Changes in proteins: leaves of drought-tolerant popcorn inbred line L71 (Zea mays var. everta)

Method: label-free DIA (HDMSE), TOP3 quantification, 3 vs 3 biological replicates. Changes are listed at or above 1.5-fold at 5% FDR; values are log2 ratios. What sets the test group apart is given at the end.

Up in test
gene_or_accession	name	log2_ratio	consistent_replicates
THI42	Thiamine thiazole synthase 2, chloroplastic	+3.1	3/3
THI41	Thiamine thiazole synthase 1, chloroplastic	+3.1	3/3
LOC103650331	Beta-glucosidase 17	+2.4	3/3
LOC100273026	Plastoquinol--plastocyanin reductase	+1.7	3/3
ZEAMMB73_Zm00001d028653	dTDP-glucose dehydratase homolog csu219	+1.7	3/3
ZEAMMB73_Zm00001d031688	Putative 14-3-3 protein	+1.6	3/3
ZEAMMB73_Zm00001d018542	DEAD-box ATP-dependent RNA helicase 34	+1.6	3/3
LOC100216729	Chlorophyll a-b binding protein, chloroplastic	+1.5	3/3
ZEAMMB73_Zm00001d030216	Triosephosphate isomerase cytosolic	+1.4	3/3
ZEAMMB73_Zm00001d002006	Plasma membrane ATPase	+1.3	3/3
ZEAMMB73_Zm00001d042922	Putative mediator of RNA polymerase II transcription subunit 37c	+1.2	3/3
ZEAMMB73_Zm00001d038163	Pyruvate, phosphate dikinase	+1.1	3/3
ZEAMMB73_Zm00001d038841	Putative aldehyde dehydrogenase MIS1	+1.1	3/3
ZEAMMB73_Zm00001d006036	Heat shock 70 kDa protein 9 mitochondrial	+1.1	3/3
ZEAMMB73_Zm00001d021908	Succinate--CoA ligase	+1.1	3/3
ZEAMMB73_Zm00001d010529	Putative mediator of RNA polymerase II transcription subunit 37c	+1.0	3/3
ZEAMMB73_Zm00001d031325	25.3 kDa heat shock protein chloroplastic	+1.0	3/3
ZEAMMB73_Zm00001d044925	CP12-1	+1.0	3/3
LOC100281960	60S ribosomal protein L12	+0.9	3/3
LOC103625791	40S ribosomal protein S2-1	+0.9	3/3
ZEAMMB73_Zm00001d012420	Heat shock 70 kDa protein	+0.8	3/3
ZEAMMB73_Zm00001d038867	L-ascorbate peroxidase	+0.8	3/3
LOC100191463	UTP--glucose-1-phosphate uridylyltransferase	+0.7	3/3
ZEAMMB73_Zm00001d004123	Lactoylglutathione lyase	+0.7	3/3
ZEAMMB73_Zm00001d042323	40S ribosomal protein S7	+0.7	3/3
LOC103639279	L-ascorbate peroxidase	+0.7	3/3
HSP70	Heat shock 70 kDa protein	+0.7	3/3
LOC100274365	Pentose-5-phosphate 3-epimerase	+0.7	3/3
ZEAMMB73_Zm00001d036959	Elongation factor gamma1	+0.6	3/3

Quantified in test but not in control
id	name	replicates_detected
ZEAMMB73_Zm00001d012675	Glutathione transferase	3/3
ZEAMMB73_Zm00001d036835	Peroxidase	3/3
LOC100282843	GTP-binding nuclear protein	3/3
PRMS	Pathogenesis-related protein PRMS	3/3
LOC100281971	60S ribosomal protein L7-1	3/3
ZEAMMB73_Zm00001d043086	Phosphoglycerate mutase (2,3-diphosphoglycerate-independent)	3/3
LOC103635752	ERBB-3 BINDING PROTEIN 1	3/3
LOC100273297	Glutathione peroxidase	3/3
A0A1X7YI07	Pept_C1 domain-containing protein	3/3
ZEAMMB73_Zm00001d017639	Chitinase 1	3/3
PDRP1	Pyruvate, phosphate dikinase regulatory protein, chloroplastic	3/3
ZEAMMB73_Zm00001d022546	EF-hand domain-containing protein	3/3
ZEAMMB73_Zm00001d014957	Translationally-controlled tumor protein-like protein	3/3
LOC100283140	14-3-3-like protein	3/3
LOC100283830	p-loop containing nucleoside triphosphate hydrolase superfamily protein	3/3
ZEAMMB73_Zm00001d042869	Aldose reductase	3/3
ZEAMMB73_Zm00001d009883	40S ribosomal protein S4-3	3/3
ZEAMMB73_Zm00001d026472	D-3-phosphoglycerate dehydrogenase 3 chloroplastic	3/3
LOC100276330	Alba DNA/RNA-binding protein	3/3
ZEAMMB73_Zm00001d008538	ERBB-3 BINDING PROTEIN 1	3/3
ZEAMMB73_Zm00001d038272	Glycosyl hydrolase family protein	3/3
ZEAMMB73_Zm00001d051252	Chaperonin 60 subunit alpha 2 chloroplastic	3/3
ZEAMMB73_Zm00001d035136	Succinate dehydrogenase7	3/3
LOC542072	Glucose-1-phosphate adenylyltransferase	3/3
ZEAMMB73_Zm00001d002735	40S ribosomal protein S7	3/3
ZEAMMB73_Zm00001d024753	Peroxidase	3/3
ZEAMMB73_Zm00001d037189	Peptidylprolyl isomerase	3/3

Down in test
id	protein	log2_ratio	consistent_replicates
ZEAMMB73_Zm00001d034059	60S ribosomal protein L13a-1	-2.3	3/3
GSTF1	Glutathione S-transferase 1	-2.2	3/3
ZEAMMB73_Zm00001d029410	Carboxypeptidase	-1.8	3/3
LOC100193626	Arginine decarboxylase	-1.7	3/3
ZEAMMB73_Zm00001d026490	Plasma membrane ATPase	-1.5	3/3
ZEAMMB73_Zm00001d038505	Peptidyl-prolyl cis-trans isomerase CYP37 chloroplastic	-1.2	3/3
GAPN	NADP-dependent glyceraldehyde-3-phosphate dehydrogenase	-1.2	3/3
LOC100280077	Peroxidase	-1.2	3/3
ZEAMMB73_Zm00001d008612	Putative homeobox DNA-binding domain superfamily protein	-1.2	3/3
ZEAMMB73_Zm00001d010358	Malic enzyme	-1.1	3/3
ZEAMMB73_Zm00001d009552	Ubiquitin-conjugating enzyme E2 36	-1.1	3/3
ZEAMMB73_Zm00001d048174	Seryl-tRNA synthetase	-1.1	3/3
LOC100284455	Germin-like protein	-1.1	3/3
NDHK	NAD(P)H-quinone oxidoreductase subunit K, chloroplastic	-1.1	3/3
ZEAMMB73_Zm00001d031891	Peptidase M1 family protein	-1.0	3/3
LOC100191375	Membrane-associated protein VIPP1 chloroplastic	-0.9	3/3
LOC541983	Polyamine oxidase1	-0.8	3/3
ZmGR1b	Cortical cell-delineating protein	-0.8	3/3
LOC100280624	Dihydrolipoyllysine-residue succinyltransferase	-0.8	3/3
ZEAMMB73_Zm00001d051392	Glutathione peroxidase	-0.8	3/3
LOC100273400	Uncharacterized protein	-0.7	3/3
LOC100273354	Plastoquinol--plastocyanin reductase	-0.7	3/3
LOC100284811	Phosphatase DCR2	-0.7	3/3
LOC100273121	Carboxypeptidase	-0.6	3/3
LOC100273624	Tropinone reductase-like protein	-0.6	3/3

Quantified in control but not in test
symbol	name	replicates_detected
A0A1X8LR70	Uncharacterized protein	3/3
ZEAMMB73_Zm00001d047797	UDP-glucuronic acid decarboxylase 5	3/3
ZEAMMB73_Zm00001d028172	Amino_oxidase domain-containing protein	3/3
ZEAMMB73_Zm00001d022383	L-ascorbate peroxidase	3/3
ZEAMMB73_Zm00001d012681	Adenylate kinase	3/3
ZEAMMB73_Zm00001d011855	OMPdecase	3/3
LOC100286188	Temperature-induced lipocalin-1	3/3
ZEAMMB73_Zm00001d039865	Triose phosphate isomerase4	3/3
ZEAMMB73_Zm00001d053572	RNA-binding (RRM/RBD/RNP motifs) family protein	3/3
ZEAMMB73_Zm00001d045085	Carboxypeptidase	3/3
ZEAMMB73_Zm00001d003373	AAA domain-containing protein	3/3
LOC100283325	60S ribosomal protein L9	3/3
ZEAMMB73_Zm00001d043628	Acetohydroxy-acid reductoisomerase	3/3
ZEAMMB73_Zm00001d053580	Dihydrolipoamide acetyltransferase component of pyruvate dehydrogenase complex	3/3
ZEAMMB73_Zm00001d008437	Protein MEI2-like 1	3/3
ZEAMMB73_Zm00001d002426	Thylakoid lumenal 29 kDa protein chloroplastic	3/3
ZEAMMB73_Zm00001d014880	3'-5'-exoribonuclease family protein	3/3

The comparison: water stress vs well-watered. The drought-tolerant popcorn inbred line L71 was grown until grain filling. Stressed plants were held at 45% of lysimeter capacity for 10 days and compared with fully irrigated plants. Under water deficit this line lost proportionally less biomass and gas exchange than a drought-sensitive line. Leaf proteins were quantified by label-free ion-mobility mass spectrometry.

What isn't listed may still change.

Both thiamine thiazole synthases (THI1) rise about eight-fold; these stress-responsive enzymes also act in abscisic acid-linked stomatal responses. Some antioxidant and protective proteins also increase, including two ascorbate peroxidases, a glutathione peroxidase, a glutathione transferase and heat shock proteins, though other members of these families, such as glutathione S-transferase 1, fall. Unlike in drought-sensitive leaves, ribosomal proteins as a group do not decline here.